# Cldn11 (Claudin-11) in Mus musculus

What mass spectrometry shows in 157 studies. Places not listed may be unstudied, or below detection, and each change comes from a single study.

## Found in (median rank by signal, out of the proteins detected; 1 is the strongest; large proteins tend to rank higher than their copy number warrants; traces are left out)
• spinal cord: rank 110 of 3300 (4 studies, 21 to 150)
• cerebral microvessels: rank 96 of 2300 (1 study)
• brainstem: rank 170 of 5000 (2 studies, 67 to 270)
• corpus callosum: rank 260 of 5100 (2 studies, 99 to 410)
• ventral tegmental area: rank 240 of 3200 (1 study)
• brain: rank 370 of 5300 (34 studies, middle half 220 to 1300)
• striatum: rank 380 of 5200 (8 studies, middle half 320 to 520)
• thalamus: rank 460 of 5200 (2 studies, 210 to 700)
• hypothalamus: rank 570 of 6000 (7 studies, 240 to 4800)
• hippocampus: rank 500 of 4200 (39 studies, middle half 290 to 950)
• hippocampal graft (Homo sapiens with Mus musculus): rank 770 of 7600 (1 study)
• circle of Willis: rank 570 of 4000 (1 study)
• cerebellum: rank 570 of 3400 (9 studies, middle half 430 to 1500)
• cerebral cortex: rank 690 of 5000 (13 studies, middle half 300 to 1400)
• prefrontal cortex: rank 790 of 5600 (4 studies, 450 to 3000)
• somatosensory cortex: rank 170 of 250 (1 study)
• medial prefrontal cortex: rank 610 of 2400 (1 study)
• cortex: rank 950 of 4200 (3 studies, 730 to 1200)
• hippocampal CA pyramidal cell layer: rank 980 of 3800 (1 study)
• nucleus accumbens: rank 740 of 1700 (2 studies, 550 to 920)
• ventral mesencephalon: rank 700 of 1500 (1 study)
• medial forebrain bundle: rank 710 of 1500 (1 study)
• frontal cortex: rank 1400 of 4000 (2 studies, 430 to 2300)
• caudate putamen: rank 840 of 1500 (1 study)
• brain endothelial cells: rank 1800 of 5800 (2 studies, 1200 to 2400)
• hematopoietic progenitor cells: rank 2200 of 6600 (1 study)
• olfactory bulb: rank 1900 of 5200 (2 studies, 1400 to 2500)
• forebrain: rank 2700 of 7600 (1 study)
• dentate gyrus granule cell layer: rank 2000 of 3700 (1 study)
• astrocytes: rank 2700 of 6200 (1 study)
• microglia: rank 2900 of 6500 (4 studies, 500 to 3700)
• testis: rank 3600 of 7800 (4 studies, 1900 to 6600)
• spinal cord macrophages: rank 3800 of 8400 (1 study)

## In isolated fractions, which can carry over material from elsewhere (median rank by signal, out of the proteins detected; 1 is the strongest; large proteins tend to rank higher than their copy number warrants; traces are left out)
• brain, myelin: rank 10 of 640 (5 studies, 4 to 54)
• spinal cord, insoluble fraction: rank 25 of 3800 (1 study)
• brain and spinal cord, myelin: rank 100 of 4400 (1 study)
• synaptosomes: rank 130 of 3000 (1 study)
• striatum, synaptosomes: rank 300 of 7800 (1 study)
• brain, synaptic vesicles: rank 350 of 3100 (1 study)
• striatum, crude synaptosomes: rank 220 of 830 (1 study)
• brain, membranes: rank 570 of 4300 (2 studies, 560 to 580)
• cerebral cortex, synaptosomes: rank 720 of 6400 (2 studies, 190 to 1300)
• brain, mitochondria: rank 600 of 2700 (2 studies, 320 to 870)
• cerebral cortex, cytosol: rank 1000 of 8200 (1 study)
• forebrain, integral membranes: rank 580 of 1900 (1 study)
• brain, extracellular vesicles: rank 1100 of 3700 (1 study)
• cerebral cortex, synaptoneurosomes: rank 2100 of 8600 (1 study)

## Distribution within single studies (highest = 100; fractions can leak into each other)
• brain 100, kidney 5, liver 4
• microglia 100
• cerebellum 100, hippocampus 38, cerebral cortex 31
• brain 100, liver 11, kidney 11
• dorsal spinal cord 100, dorsal root ganglion 1, sciatic nerve 1, paw skin 1
• striatum 100, septum 93, tectum 84, hippocampus 38, down to olfactory bulb 25

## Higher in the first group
• aged vs postnatal day 25 — brain of mice — 4.6× (n=3)
• 4 weeks vs 1 week of age — brain of C57BL/6J mice — 110× (n=9)
• 3 months vs 1 month old, wild type — crude synaptic vesicle fraction from brains of mice — 2.2× (n=3)
• oxaliplatin (50 uM, 48 h) vs vehicle — cultured dorsal root ganglion explants of adult wild-type mice — 1.7× (n=4)
• oxaliplatin (25 uM, 48 h) vs vehicle — cultured dorsal root ganglion explants of adult wild-type mice — 1.5× (n=4)
• NHWD870 (4 mg/kg, 3 weeks) vs untreated — testis of six-week-old male C57 mice — 2.1× (n=3)

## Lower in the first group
• insulin glargine vs vehicle, in Atm knockout — cerebellum of adult mice — 4.9× (n=3)
• heterozygous Chchd10 mutant knock-in vs wild type — heart tissue of mice — 1.7× (n=4)
• IFN-γ activation vs resting — phagosomes isolated from RAW264.7 mouse macrophages — 4.6× (n=3)
• R6/2 vs non-carrier, both with astrocyte-targeted ZFP — striatum of mice — 3.4× (n=3)

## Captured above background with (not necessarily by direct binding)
• astrocyte TurboID endfoot pull-down vs tdTomato control pull-down, both PBS-injected — streptavidin pull-downs of biotinylated proteins from isolated cortical blood vessels of adult mice with astrocyte-specific AAV expression — 3.6× (n=3)
• astrocyte TurboID endfoot pull-down vs tdTomato control pull-down, both LPS-injected — streptavidin pull-downs of biotinylated proteins from isolated cortical blood vessels of adult mice with astrocyte-specific AAV expression — 5.4× (n=3)
• UV cross-linked vs non-cross-linked, wild type — RNA-bound peptides from brain cells of 12-week-old wild-type and R6/2 Huntington's disease model mice — 7.7× (n=5)
• PSD95-TurboID in stratum oriens vs control TurboID — biotinylated proteins captured from hippocampal CA1 of mice — 4× (n=4)
• PSD95-FLAG pull-down vs no-FLAG control — anti-FLAG pull-downs from hippocampus of P150 mice — quantified only in P150 hippocampus WT (n=3)

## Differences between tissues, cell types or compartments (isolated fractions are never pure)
• isolated brain endothelial cells vs full brain tissue — Mus musculus — 13× lower (n=4)
• dentate gyrus granule cells vs CA pyramidal cells — Mus musculus — 2.8× lower (n=2)
• dorsal spinal cord vs dorsal root ganglia — Mus musculus — 140× higher (n=6)
• kidney vs brain — Mus musculus — 21× lower (n=2)
• kidney vs brain — Mus musculus — 9× lower (n=2)
• liver vs brain — Mus musculus — 25× lower (n=2)
• liver vs brain — Mus musculus — 8.9× lower (n=2)

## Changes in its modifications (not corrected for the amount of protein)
• S198 phosphorylation (Q60771): TrkC D240A;D242A knock-in vs wild type — cortex of 4-6 week-old mice — 2× lower (n=4)